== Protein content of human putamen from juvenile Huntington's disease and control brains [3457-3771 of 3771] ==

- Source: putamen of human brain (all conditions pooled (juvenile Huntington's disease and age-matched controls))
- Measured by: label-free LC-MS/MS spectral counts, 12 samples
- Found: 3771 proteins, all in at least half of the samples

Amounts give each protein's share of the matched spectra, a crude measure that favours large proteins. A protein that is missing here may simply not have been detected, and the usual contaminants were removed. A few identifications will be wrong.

SAE1 (SUMO-activating enzyme subunit 1): 15 ppm, found in 10 of 12; STT3B (Dolichyl-diphosphooligosaccharide--protein glycosyltransferase subunit STT3B): 15 ppm, found in 8 of 12; ATE1 (Arginyl-tRNA--protein transferase 1): 15 ppm, found in 8 of 12; GDE1 (Glycerophosphodiester phosphodiesterase 1): 15 ppm, found in 9 of 12; KATNB1 (Katanin p80 WD40 repeat-containing subunit B1): 15 ppm, found in 8 of 12; ISG15 (Ubiquitin-like protein ISG15): 15 ppm, found in 8 of 12; RUFY2 (RUN and FYVE domain-containing protein 2): 15 ppm, found in 9 of 12; PTGFRN (Prostaglandin F2 receptor negative regulator): 15 ppm, found in 8 of 12; RBM25 (RNA-binding protein 25): 15 ppm, found in 9 of 12; SDHAF4 (Succinate dehydrogenase assembly factor 4, mitochondrial): 15 ppm, found in 8 of 12; EIF2B5 (Translation initiation factor eIF2B subunit epsilon): 15 ppm, found in 8 of 12; ANO10 (Anoctamin-10): 15 ppm, found in 8 of 12; RBSN (Rabenosyn-5): 15 ppm, found in 8 of 12; TMEM167A (Protein kish-A): 15 ppm, found in 8 of 12; WNK3 (Serine/threonine-protein kinase WNK3): 15 ppm, found in 9 of 12; PEX5 (Peroxisomal targeting signal 1 receptor): 15 ppm, found in 8 of 12; UBFD1 (Ubiquitin domain-containing protein UBFD1): 15 ppm, found in 8 of 12; MRPL1 (Large ribosomal subunit protein uL1m): 15 ppm, found in 7 of 12; IRAG1 (Inositol 1,4,5-triphosphate receptor associated 1): 15 ppm, found in 7 of 12; TRAPPC12 (Trafficking protein particle complex subunit 12): 15 ppm, found in 7 of 12; FAM171A2 (Protein FAM171A2): 15 ppm, found in 7 of 12; MAP7 (Ensconsin): 15 ppm, found in 8 of 12; DGKQ (Diacylglycerol kinase theta): 15 ppm, found in 9 of 12; LSM1 (U6 snRNA-associated Sm-like protein LSm1): 15 ppm, found in 10 of 12; LEMD2 (LEM domain-containing protein 2): 15 ppm, found in 9 of 12; SRRM2 (Serine/arginine repetitive matrix protein 2): 15 ppm, found in 8 of 12.
SPCS3 (Signal peptidase complex subunit 3): 15 ppm, found in 9 of 12; WAPL (Wings apart-like protein homolog): 15 ppm, found in 7 of 12; GPSM1 (G-protein-signaling modulator 1): 15 ppm, found in 9 of 12; ARHGEF9 (Rho guanine nucleotide exchange factor 9): 15 ppm, found in 7 of 12; TRMT10C (tRNA methyltransferase 10 homolog C): 15 ppm, found in 8 of 12; COMMD5 (COMM domain-containing protein 5): 15 ppm, found in 7 of 12; CCDC91 (Coiled-coil domain-containing protein 91): 15 ppm, found in 8 of 12; TATDN1 (Deoxyribonuclease TATDN1): 15 ppm, found in 8 of 12; AJM1 (Apical junction component 1 homolog): 15 ppm, found in 7 of 12; NAV1 (Neuron navigator 1): 15 ppm, found in 8 of 12; MRPS17 (Small ribosomal subunit protein uS17m): 15 ppm, found in 6 of 12; ADPGK (ADP-dependent glucokinase): 15 ppm, found in 7 of 12; TDRKH (Tudor and KH domain-containing protein): 15 ppm, found in 8 of 12; BIRC6 (Dual E2 ubiquitin-conjugating enzyme/E3 ubiquitin-protein ligase BIRC6): 15 ppm, found in 8 of 12; TRAPPC1 (Trafficking protein particle complex subunit 1): 15 ppm, found in 7 of 12; SURF1 (Surfeit locus protein 1): 15 ppm, found in 8 of 12; CPT1C (Palmitoyl thioesterase CPT1C): 15 ppm, found in 7 of 12; UBE2Q1 (Ubiquitin-conjugating enzyme E2 Q1): 15 ppm, found in 8 of 12; TIMMDC1 (Complex I assembly factor TIMMDC1, mitochondrial): 15 ppm, found in 8 of 12; SCD (Stearoyl-CoA desaturase): 14 ppm, found in 6 of 12; HMGN1 (Non-histone chromosomal protein HMG-14): 14 ppm, found in 6 of 12; PSMB10 (Proteasome subunit beta type-10): 14 ppm, found in 8 of 12; PELO (Protein pelota homolog): 13 ppm, found in 8 of 12; NUP160 (Nuclear pore complex protein Nup160): 13 ppm, found in 6 of 12; AARS2 (Alanine--tRNA ligase, mitochondrial): 13 ppm, found in 7 of 12; CNNM1 (Metal transporter CNNM1): 13 ppm, found in 7 of 12.
STARD7 (StAR-related lipid transfer protein 7, mitochondrial): 13 ppm, found in 7 of 12; IFIT1 (Antiviral innate immune response effector IFIT1): 13 ppm, found in 8 of 12; POFUT1 (GDP-fucose protein O-fucosyltransferase 1): 13 ppm, found in 7 of 12; CCK (Cholecystokinin): 13 ppm, found in 7 of 12; ABCB9 (ABC-type oligopeptide transporter ABCB9): 13 ppm, found in 6 of 12; LRRFIP2 (Leucine-rich repeat flightless-interacting protein 2): 13 ppm, found in 8 of 12; LPAR1 (Lysophosphatidic acid receptor 1): 13 ppm, found in 6 of 12; FBXO7 (F-box only protein 7): 13 ppm, found in 8 of 12; ART3 (Ecto-ADP-ribosyltransferase 3): 13 ppm, found in 8 of 12; MARK4 (MAP/microtubule affinity-regulating kinase 4): 13 ppm, found in 6 of 12; GPC6 (Glypican-6): 13 ppm, found in 7 of 12; EGLN1 (Egl nine homolog 1): 13 ppm, found in 9 of 12; DDR1 (Epithelial discoidin domain-containing receptor 1): 13 ppm, found in 6 of 12; SCAF4 (SR-related and CTD-associated factor 4): 13 ppm, found in 9 of 12; FAM120B (Constitutive coactivator of peroxisome proliferator-activated receptor gamma): 13 ppm, found in 7 of 12; PDS5B (Sister chromatid cohesion protein PDS5 homolog B): 13 ppm, found in 7 of 12; ARSB (Arylsulfatase B): 13 ppm, found in 6 of 12; TMEM87A (Transmembrane protein 87A): 13 ppm, found in 7 of 12; GOSR2 (Golgi SNAP receptor complex member 2): 13 ppm, found in 8 of 12; PTCD3 (Small ribosomal subunit protein mS39): 13 ppm, found in 6 of 12; F2 (Prothrombin): 13 ppm, found in 7 of 12; PRKCI (Protein kinase C iota type): 13 ppm, found in 7 of 12; KNG1 (Kininogen-1): 13 ppm, found in 6 of 12; ELP1 (Elongator complex protein 1): 13 ppm, found in 7 of 12; PKN1 (Serine/threonine-protein kinase N1): 13 ppm, found in 8 of 12; PDE1B (Dual specificity calcium/calmodulin-dependent 3',5'-cyclic nucleotide phosphodiesterase 1B): 13 ppm, found in 6 of 12.
SF3B5 (Splicing factor 3B subunit 5): 13 ppm, found in 8 of 12; RAP2C (Ras-related protein Rap-2c): 13 ppm, found in 8 of 12; DIAPH1 (Protein diaphanous homolog 1): 13 ppm, found in 8 of 12; RFTN1 (Raftlin): 13 ppm, found in 7 of 12; ALDH18A1 (Delta-1-pyrroline-5-carboxylate synthase): 13 ppm, found in 8 of 12; MYL9 (Myosin regulatory light polypeptide 9): 13 ppm, found in 7 of 12; SART1 (U4/U6.U5 tri-snRNP-associated protein 1): 13 ppm, found in 7 of 12; CHD4 (Chromodomain-helicase-DNA-binding protein 4): 13 ppm, found in 8 of 12; ARHGAP12 (Rho GTPase-activating protein 12): 13 ppm, found in 8 of 12; RAB15 (Ras-related protein Rab-15): 13 ppm, found in 6 of 12; A0A0B4J2A0 (Sedoheptulokinase): 13 ppm, found in 6 of 12; AUP1 (Lipid droplet-regulating VLDL assembly factor AUP1): 13 ppm, found in 9 of 12; VWA1 (von Willebrand factor A domain-containing protein 1): 13 ppm, found in 8 of 12; LSM3 (U6 snRNA-associated Sm-like protein LSm3): 13 ppm, found in 8 of 12; EIF1AX (Eukaryotic translation initiation factor 1A, X-chromosomal): 13 ppm, found in 7 of 12; ADGRL2 (Adhesion G protein-coupled receptor L2): 13 ppm, found in 7 of 12; RMDN1 (Regulator of microtubule dynamics protein 1): 13 ppm, found in 7 of 12; MRPL46 (Large ribosomal subunit protein mL46): 13 ppm, found in 7 of 12; MAP7D3 (MAP7 domain-containing protein 3): 13 ppm, found in 6 of 12; AGPAT5 (1-acyl-sn-glycerol-3-phosphate acyltransferase epsilon): 13 ppm, found in 7 of 12; CNOT3 (CCR4-NOT transcription complex subunit 3): 13 ppm, found in 7 of 12; GRIA1 (Glutamate receptor 1): 13 ppm, found in 7 of 12; TBC1D13 (TBC1 domain family member 13): 13 ppm, found in 7 of 12; TUBGCP3 (Gamma-tubulin complex component 3): 13 ppm, found in 8 of 12; COQ10B (Coenzyme Q-binding protein COQ10 homolog B, mitochondrial): 13 ppm, found in 7 of 12; CNPY3 (Protein canopy homolog 3): 13 ppm, found in 7 of 12.
GBF1 (Golgi-specific brefeldin A-resistance guanine nucleotide exchange factor 1): 13 ppm, found in 6 of 12; SRC (Proto-oncogene tyrosine-protein kinase Src): 13 ppm, found in 8 of 12; SYNGR2 (Synaptogyrin-2): 13 ppm, found in 7 of 12; DAGLA (Diacylglycerol lipase-alpha): 13 ppm, found in 6 of 12; CBARP (Voltage-dependent calcium channel beta subunit-associated regulatory protein): 13 ppm, found in 6 of 12; SLC20A2 (Sodium-dependent phosphate transporter 2): 13 ppm, found in 7 of 12; SRSF11 (Serine/arginine-rich splicing factor 11): 13 ppm, found in 6 of 12; PRKAG2 (5'-AMP-activated protein kinase subunit gamma-2): 13 ppm, found in 6 of 12; ADCY9 (Adenylate cyclase type 9): 13 ppm, found in 6 of 12; KPNA2 (Importin subunit alpha-1): 13 ppm, found in 6 of 12; TFCP2 (Alpha-globin transcription factor CP2): 12 ppm, found in 7 of 12; Mgu (Uroporphyrinogen-III synthase): 12 ppm, found in 8 of 12; RBM3 (RNA-binding protein 3): 12 ppm, found in 6 of 12; GAB1 (GRB2-associated-binding protein 1): 12 ppm, found in 8 of 12; EMC3 (ER membrane protein complex subunit 3): 12 ppm, found in 8 of 12; RBM4 (RNA-binding protein 4): 12 ppm, found in 7 of 12; ANO6 (Anoctamin-6): 11 ppm, found in 8 of 12; MTR (Methionine synthase): 11 ppm, found in 8 of 12; PLPPR4 (Phospholipid phosphatase-related protein type 4): 11 ppm, found in 6 of 12; FAM131B (Protein FAM131B): 11 ppm, found in 8 of 12; PBDC1 (Protein PBDC1): 11 ppm, found in 8 of 12; CA8 (Carbonic anhydrase-related protein): 11 ppm, found in 8 of 12; DPP9 (Dipeptidyl peptidase 9): 11 ppm, found in 7 of 12; MTERF4 (Transcription termination factor 4, mitochondrial): 11 ppm, found in 8 of 12; AIFM3 (Apoptosis-inducing factor 3): 11 ppm, found in 6 of 12; HIF1AN (Hypoxia-inducible factor 1-alpha inhibitor): 11 ppm, found in 8 of 12.
UBL5 (Ubiquitin-like protein 5): 11 ppm, found in 7 of 12; DKC1 (H/ACA ribonucleoprotein complex subunit DKC1): 11 ppm, found in 8 of 12; PSAP (Prosaposin): 11 ppm, found in 8 of 12; BUD31 (Protein BUD31 homolog): 11 ppm, found in 7 of 12; ELP3 (Elongator complex protein 3): 11 ppm, found in 8 of 12; PTPRC (Receptor-type tyrosine-protein phosphatase C): 11 ppm, found in 6 of 12; ATP2C1 (Calcium-transporting ATPase): 11 ppm, found in 6 of 12; MAVS (Mitochondrial antiviral-signaling protein): 11 ppm, found in 7 of 12; DIP2A (Disco-interacting protein 2 homolog A): 11 ppm, found in 6 of 12; BTN2A1 (Butyrophilin subfamily 2 member A1): 11 ppm, found in 7 of 12; PCNP (PEST proteolytic signal-containing nuclear protein): 11 ppm, found in 8 of 12; ACTL6B (Actin-like protein 6B): 11 ppm, found in 7 of 12; SEC62 (Translocation protein SEC62): 11 ppm, found in 8 of 12; NLGN3 (Neuroligin-3): 11 ppm, found in 8 of 12; RETSAT (All-trans-retinol 13,14-reductase): 11 ppm, found in 6 of 12; CLCC1 (Chloride channel CLIC-like protein 1): 11 ppm, found in 8 of 12; FASTKD2 (FAST kinase domain-containing protein 2, mitochondrial): 11 ppm, found in 8 of 12; PTDSS2 (Phosphatidylserine synthase 2): 11 ppm, found in 6 of 12; CROCC (Rootletin): 11 ppm, found in 8 of 12; FAAH (Fatty-acid amide hydrolase 1): 11 ppm, found in 7 of 12; NCK1 (SH2/SH3 adapter protein NCK1): 11 ppm, found in 8 of 12; WDR45B (WD repeat domain phosphoinositide-interacting protein 3): 11 ppm, found in 7 of 12; UBE2D1 (Ubiquitin-conjugating enzyme E2 D1): 11 ppm, found in 6 of 12; SYT17 (Synaptotagmin-17): 11 ppm, found in 7 of 12; INPP4B (Inositol polyphosphate 4-phosphatase type II): 11 ppm, found in 7 of 12; USP39 (Ubiquitin carboxyl-terminal hydrolase 39): 11 ppm, found in 6 of 12.
FMR1 (Fragile X messenger ribonucleoprotein 1): 11 ppm, found in 6 of 12; OVCA2 (Esterase OVCA2): 11 ppm, found in 8 of 12; ARFGEF1 (Brefeldin A-inhibited guanine nucleotide-exchange protein 1): 11 ppm, found in 7 of 12; PPP1R12B (Protein phosphatase 1 regulatory subunit 12B): 11 ppm, found in 6 of 12; UQCC1 (Ubiquinol-cytochrome c reductase complex assembly factor 1): 11 ppm, found in 6 of 12; VTI1A (Vesicle transport through interaction with t-SNAREs homolog 1A): 11 ppm, found in 8 of 12; GLG1 (Golgi apparatus protein 1): 11 ppm, found in 7 of 12; PDCD4 (Programmed cell death protein 4): 11 ppm, found in 8 of 12; CDK17 (Cyclin-dependent kinase 17): 11 ppm, found in 6 of 12; EPS8 (Epidermal growth factor receptor kinase substrate 8): 11 ppm, found in 6 of 12; GCAT (2-amino-3-ketobutyrate coenzyme A ligase, mitochondrial): 11 ppm, found in 6 of 12; PRRC2C (Protein PRRC2C): 11 ppm, found in 7 of 12; CDC34 (Ubiquitin-conjugating enzyme E2 R1): 11 ppm, found in 7 of 12; IFT25 (Intraflagellar transport protein 25 homolog): 11 ppm, found in 8 of 12; TIMM23 (Mitochondrial import inner membrane translocase subunit Tim23): 11 ppm, found in 8 of 12; DHRS7B (Dehydrogenase/reductase SDR family member 7B): 11 ppm, found in 7 of 12; PTPRG (Receptor-type tyrosine-protein phosphatase gamma): 11 ppm, found in 7 of 12; PRMT8 (Protein arginine N-methyltransferase 8): 11 ppm, found in 6 of 12; ZER1 (Protein zer-1 homolog): 11 ppm, found in 7 of 12; DHRS11 (Dehydrogenase/reductase SDR family member 11): 11 ppm, found in 8 of 12; DLGAP2 (Disks large-associated protein 2): 11 ppm, found in 6 of 12; PIGK (GPI-anchor transamidase): 11 ppm, found in 6 of 12; TMEM263 (Transmembrane protein 263): 11 ppm, found in 7 of 12; TOPBP1 (DNA topoisomerase 2-binding protein 1): 11 ppm, found in 6 of 12; NUP205 (Nuclear pore complex protein Nup205): 9.9 ppm, found in 6 of 12; ADCY8 (Adenylate cyclase type 8): 9.8 ppm, found in 6 of 12.
VPS37C (Vacuolar protein sorting-associated protein 37C): 9.8 ppm, found in 6 of 12; CD55 (Complement decay-accelerating factor): 9.7 ppm, found in 6 of 12; LIMS1 (LIM and senescent cell antigen-like-containing domain protein 1): 9.7 ppm, found in 7 of 12; LRRFIP1 (Leucine-rich repeat flightless-interacting protein 1): 9.7 ppm, found in 7 of 12; COMMD10 (COMM domain-containing protein 10): 9.7 ppm, found in 7 of 12; JPT2 (Jupiter microtubule associated homolog 2): 9.6 ppm, found in 6 of 12; PRKG1 (cGMP-dependent protein kinase 1): 9.6 ppm, found in 6 of 12; LDHD (Probable D-lactate dehydrogenase, mitochondrial): 9.6 ppm, found in 7 of 12; TCEA1 (Transcription elongation factor A protein 1): 9.6 ppm, found in 7 of 12; GYG2 (Glycogenin-2): 9.6 ppm, found in 6 of 12; KCTD4 (BTB/POZ domain-containing protein KCTD4): 9.5 ppm, found in 6 of 12; ABCA3 (Phospholipid-transporting ATPase ABCA3): 9.5 ppm, found in 7 of 12; MRPL37 (Large ribosomal subunit protein mL37): 9.5 ppm, found in 7 of 12; CYP51A1 (Lanosterol 14-alpha demethylase): 9.5 ppm, found in 7 of 12; ITGAM (Integrin alpha-M): 9.5 ppm, found in 6 of 12; DHCR24 (Delta(24)-sterol reductase): 9.5 ppm, found in 7 of 12; RER1 (Protein RER1): 9.5 ppm, found in 7 of 12; MAP2K7 (Dual specificity mitogen-activated protein kinase kinase 7): 9.5 ppm, found in 7 of 12; WDR81 (WD repeat-containing protein 81): 9.5 ppm, found in 7 of 12; GID8 (Glucose-induced degradation protein 8 homolog): 9.5 ppm, found in 6 of 12; NECTIN2 (Nectin-2): 9.5 ppm, found in 7 of 12; MVK (Mevalonate kinase): 9.5 ppm, found in 7 of 12; FRMD4A (FERM domain-containing protein 4A): 9.5 ppm, found in 7 of 12; TBL2 (Transducin beta-like protein 2): 9.5 ppm, found in 7 of 12; ZDHHC20 (Palmitoyltransferase ZDHHC20): 9.5 ppm, found in 7 of 12; SPECC1L (Cytospin-A): 9.5 ppm, found in 7 of 12.
HSD17B11 (Estradiol 17-beta-dehydrogenase 11): 9.5 ppm, found in 7 of 12; NACAD (NAC-alpha domain-containing protein 1): 9.5 ppm, found in 6 of 12; SELENOW (Selenoprotein W): 9.4 ppm, found in 7 of 12; VTN (Vitronectin): 9.4 ppm, found in 7 of 12; IGF2R (Cation-independent mannose-6-phosphate receptor): 9.4 ppm, found in 7 of 12; ELAVL2 (ELAV-like protein 2): 9.4 ppm, found in 7 of 12; CUTC (Copper homeostasis protein cutC homolog): 9.4 ppm, found in 6 of 12; TSC1 (Hamartin): 9.4 ppm, found in 7 of 12; ABCB7 (Iron-sulfur clusters transporter ABCB7, mitochondrial): 9.4 ppm, found in 7 of 12; ZNF598 (E3 ubiquitin-protein ligase ZNF598): 9.4 ppm, found in 7 of 12; TXLNG (Gamma-taxilin): 9.4 ppm, found in 6 of 12; RASA2 (Ras GTPase-activating protein 2): 9.4 ppm, found in 7 of 12; BORCS7 (BLOC-1-related complex subunit 7): 9.4 ppm, found in 7 of 12; DYNC2H1 (Cytoplasmic dynein 2 heavy chain 1): 9.4 ppm, found in 7 of 12; SORCS2 (VPS10 domain-containing receptor SorCS2): 9.4 ppm, found in 6 of 12; PPP1R1A (Protein phosphatase 1 regulatory subunit 1A): 9.3 ppm, found in 6 of 12; CDC42BPA (Serine/threonine-protein kinase MRCK alpha): 9.3 ppm, found in 7 of 12; GOLGA3 (Golgin subfamily A member 3): 9.3 ppm, found in 6 of 12; EPHB6 (Ephrin type-B receptor 6): 9.3 ppm, found in 6 of 12; ZDHHC5 (Palmitoyltransferase ZDHHC5): 9.3 ppm, found in 7 of 12; FKBP1B (Peptidyl-prolyl cis-trans isomerase FKBP1B): 9.3 ppm, found in 7 of 12; PCNA (Proliferating cell nuclear antigen): 9.3 ppm, found in 6 of 12; SEZ6L2 (Seizure 6-like protein 2): 9.3 ppm, found in 7 of 12; GOLGA7B (Golgin subfamily A member 7B): 9.3 ppm, found in 7 of 12; SMARCA4 (SWI/SNF-related matrix-associated actin-dependent regulator of chromatin subfamily A member 4): 9.3 ppm, found in 7 of 12; PDK1 ([Pyruvate dehydrogenase (acetyl-transferring)] kinase isozyme 1, mitochondrial): 9.3 ppm, found in 6 of 12.
PDPR (Pyruvate dehydrogenase phosphatase regulatory subunit, mitochondrial): 9.3 ppm, found in 6 of 12; PPDPF (Pancreatic progenitor cell differentiation and proliferation factor): 9.2 ppm, found in 6 of 12; LSM6 (U6 snRNA-associated Sm-like protein LSm6): 9.2 ppm, found in 6 of 12; COG5 (Conserved oligomeric Golgi complex subunit 5): 9.2 ppm, found in 6 of 12; TRRAP (Transformation/transcription domain associated protein): 9.2 ppm, found in 6 of 12; NEK9 (Serine/threonine-protein kinase Nek9): 9.2 ppm, found in 7 of 12; SNRNP40 (U5 small nuclear ribonucleoprotein 40 kDa protein): 9.2 ppm, found in 7 of 12; QPRT (Nicotinate-nucleotide pyrophosphorylase [carboxylating]): 9.2 ppm, found in 7 of 12; SUMF2 (Inactive C-alpha-formylglycine-generating enzyme 2): 9.2 ppm, found in 7 of 12; DCAF7 (DDB1- and CUL4-associated factor 7): 9.2 ppm, found in 7 of 12; MRPL2 (Large ribosomal subunit protein uL2m): 9.2 ppm, found in 7 of 12; ECSIT (Evolutionarily conserved signaling intermediate in Toll pathway, mitochondrial): 9.2 ppm, found in 6 of 12; SNX15 (Sorting nexin-15): 9.2 ppm, found in 7 of 12; DOHH (Deoxyhypusine hydroxylase): 9.2 ppm, found in 7 of 12; LIN7B (Protein lin-7 homolog B): 9.1 ppm, found in 6 of 12; GBA1 (Lysosomal acid glucosylceramidase): 9.1 ppm, found in 7 of 12; TBCK (TBC domain-containing protein kinase-like protein): 9.1 ppm, found in 6 of 12; COL14A1 (Collagen alpha-1(XIV) chain): 9.1 ppm, found in 6 of 12; APLP2 (Amyloid beta precursor like protein 2): 9 ppm, found in 6 of 12; NLGN1 (Neuroligin-1): 9 ppm, found in 6 of 12; PDZD8 (PDZ domain-containing protein 8): 7.8 ppm, found in 6 of 12; IQGAP2 (Ras GTPase-activating-like protein IQGAP2): 7.8 ppm, found in 6 of 12; KHDRBS3 (KH domain-containing, RNA-binding, signal transduction-associated protein 3): 7.7 ppm, found in 6 of 12; BPNT2 (Golgi-resident adenosine 3',5'-bisphosphate 3'-phosphatase): 7.7 ppm, found in 6 of 12; MOB3B (MOB kinase activator 3B): 7.7 ppm, found in 6 of 12; PCYT1A (Choline-phosphate cytidylyltransferase A): 7.6 ppm, found in 6 of 12.
GLB1 (Beta-galactosidase): 7.6 ppm, found in 6 of 12; STAT2 (Signal transducer and activator of transcription 2): 7.6 ppm, found in 6 of 12; MYO9B (Unconventional myosin-IXb): 7.6 ppm, found in 6 of 12; FNBP1L (Formin-binding protein 1-like): 7.6 ppm, found in 6 of 12; APOH (Beta-2-glycoprotein 1): 7.6 ppm, found in 6 of 12; TMED4 (Transmembrane emp24 domain-containing protein 4): 7.6 ppm, found in 6 of 12; MACF1 (Microtubule-actin cross-linking factor 1, isoforms 1/2/3/5): 7.6 ppm, found in 6 of 12; LIMCH1 (LIM and calponin homology domains-containing protein 1): 7.6 ppm, found in 6 of 12; TP53BP2 (Apoptosis-stimulating of p53 protein 2): 7.6 ppm, found in 6 of 12; MTMR7 (Phosphatidylinositol-3-phosphate phosphatase MTMR7): 7.6 ppm, found in 6 of 12; RNF40 (E3 ubiquitin-protein ligase BRE1B): 7.6 ppm, found in 6 of 12; HNRNPLL (Heterogeneous nuclear ribonucleoprotein L-like): 7.6 ppm, found in 6 of 12; RNF141 (RING finger protein 141): 7.6 ppm, found in 6 of 12; SCFD2 (Sec1 family domain-containing protein 2): 7.6 ppm, found in 6 of 12; RGS12 (Regulator of G-protein signaling 12): 7.5 ppm, found in 6 of 12; ASPHD2 (Aspartate beta-hydroxylase domain-containing protein 2): 7.5 ppm, found in 6 of 12; BORCS6 (BLOC-1-related complex subunit 6): 7.5 ppm, found in 6 of 12; TOR1A (Torsin-1A): 7.5 ppm, found in 6 of 12; UACA (Uveal autoantigen with coiled-coil domains and ankyrin repeats): 7.5 ppm, found in 6 of 12; TTL (Tubulin--tyrosine ligase): 7.5 ppm, found in 6 of 12; NGLY1 (Peptide-N(4)-(N-acetyl-beta-glucosaminyl)asparagine amidase): 7.5 ppm, found in 6 of 12; RNF126 (E3 ubiquitin-protein ligase RNF126): 7.5 ppm, found in 6 of 12; RRS1 (Ribosome biogenesis regulatory protein homolog): 7.5 ppm, found in 6 of 12; SETD3 (Actin-histidine N-methyltransferase): 7.5 ppm, found in 6 of 12; ZZEF1 (Zinc finger ZZ-type and EF-hand domain-containing protein 1): 7.5 ppm, found in 6 of 12; BCHE (Cholinesterase): 7.5 ppm, found in 6 of 12.
FAM210A (Protein FAM210A): 7.5 ppm, found in 6 of 12; EHHADH (Peroxisomal bifunctional enzyme): 7.5 ppm, found in 6 of 12; FEZ1 (Fasciculation and elongation protein zeta-1): 7.5 ppm, found in 6 of 12; IGLON5 (IgLON family member 5): 7.5 ppm, found in 6 of 12; INPP5K (Inositol polyphosphate 5-phosphatase K): 7.4 ppm, found in 6 of 12; ADCY1 (Adenylate cyclase type 1): 7.4 ppm, found in 6 of 12; AMDHD2 (N-acetylglucosamine-6-phosphate deacetylase): 7.4 ppm, found in 6 of 12; VPS8 (Vacuolar protein sorting-associated protein 8 homolog): 7.4 ppm, found in 6 of 12; LRRC8C (Volume-regulated anion channel subunit LRRC8C): 7.4 ppm, found in 6 of 12; PNN (Pinin): 7.4 ppm, found in 6 of 12; FRMD5 (FERM domain-containing protein 5): 7.4 ppm, found in 6 of 12; TMEM70 (Transmembrane protein 70, mitochondrial): 7.4 ppm, found in 6 of 12; USP54 (Ubiquitin carboxyl-terminal hydrolase 54): 7.4 ppm, found in 6 of 12; CAAP1 (Caspase activity and apoptosis inhibitor 1): 7.3 ppm, found in 6 of 12; SLC17A6 (Vesicular glutamate transporter 2): 7.3 ppm, found in 6 of 12; CMPK2 (UMP-CMP kinase 2, mitochondrial): 7.3 ppm, found in 6 of 12; DUSP23 (Dual specificity protein phosphatase 23): 7.3 ppm, found in 6 of 12; PTPRJ (Receptor-type tyrosine-protein phosphatase eta): 7.3 ppm, found in 6 of 12; SEC24A (Protein transport protein Sec24A): 7.3 ppm, found in 6 of 12; PLBD2 (Putative phospholipase B-like 2): 7.3 ppm, found in 6 of 12; MSH2 (DNA mismatch repair protein Msh2): 7.3 ppm, found in 6 of 12; COMMD1 (COMM domain-containing protein 1): 7.3 ppm, found in 6 of 12; YTHDF2 (YTH domain-containing family protein 2): 7.2 ppm, found in 6 of 12; UBE3B (Ubiquitin-protein ligase E3B): 7.2 ppm, found in 6 of 12; AKAP10 (A-kinase anchor protein 10, mitochondrial): 7.2 ppm, found in 6 of 12; ALG2 (Alpha-1,3/1,6-mannosyltransferase ALG2): 7.2 ppm, found in 6 of 12.
GABRA2 (Gamma-aminobutyric acid receptor subunit alpha-2): 7.2 ppm, found in 6 of 12; CDK16 (Cyclin-dependent kinase 16): 7.2 ppm, found in 6 of 12; FHIP2A (FHF complex subunit HOOK interacting protein 2A): 7.2 ppm, found in 6 of 12.